3-deoxy-manno-octulosonate cytidylyltransferase (kdsB), Escherichia coli

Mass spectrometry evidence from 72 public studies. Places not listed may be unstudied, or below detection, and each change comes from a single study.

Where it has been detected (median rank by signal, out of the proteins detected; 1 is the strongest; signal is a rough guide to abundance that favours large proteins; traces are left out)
- cultured cells (Escherichia coli with Escherichia virus T7)	rank 580 of 2700 (1 study)
- cultured cells (Escherichia coli with Escherichia phage hildybeyeler)	rank 700 of 2400 (1 study)
- biofilm	rank 690 of 2100 (2 studies, 550 to 830)
- cultured cells	rank 630 of 1700 (62 studies, middle half 480 to 730)
- cultured cells (Escherichia coli with Piromyces finnis)	rank 750 of 1600 (1 study)
- adhered cells	rank 610 of 1000 (1 study)
- cultured cells (Escherichia coli with Eggerthella lenta)	rank 710 of 1300 (1 study)
- biofilm (Proteus mirabilis with Escherichia coli)	rank 2200 of 5300 (1 study)
- biofilm (Proteus mirabilis with Escherichia coli with Enterococcus faecalis)	rank 2400 of 5700 (1 study)

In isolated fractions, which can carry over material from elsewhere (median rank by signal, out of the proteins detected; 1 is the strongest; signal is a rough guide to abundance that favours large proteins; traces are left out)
- cultured cells, insoluble fraction	rank 460 of 2200 (1 study)
- cultured cells, soluble fraction	rank 480 of 2100 (1 study)
- culture medium (Escherichia phage lambda with Escherichia coli)	rank 420 of 1500 (1 study)

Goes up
- 90 min outgrowth vs stationary phase (0 min) [Escherichia coli K-12 cells growing in LB]: 2.1x (n=2)
- 5x rnpA49 amplification vs rnpA49 parent, both at 40 C [Escherichia coli K-12 MG1655 cultures]: 1.3x (n=2)
- EPEC-1 TirAA infection (2 h) vs uninfected [human SNU-C5 colorectal cancer cells]: 27x (n=2)

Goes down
- periplasmic hGH production (DsbA signal peptide) vs empty vector [Escherichia coli W3110 Δrha cells carrying a rhamnose-inducible expression vector, grown in LB]: 1.9x (n=3)
- periplasmic hGH production (OmpA signal peptide) vs empty vector [Escherichia coli W3110 Δrha cells carrying a rhamnose-inducible expression vector, grown in LB]: 2.3x (n=3)
- stationary phase (22 h) vs exponential phase (3 h) [Escherichia coli BLR(DE3) cells grown in Luria Bertani broth]: 2.6x (n=5)

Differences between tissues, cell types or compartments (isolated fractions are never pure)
- Tris/Triton X-100-soluble fraction vs Tris-soluble fraction [Escherichia coli K-12 MG1655 cells grown in LB to early stationary phase]: quantified only in Tris-soluble (n=3)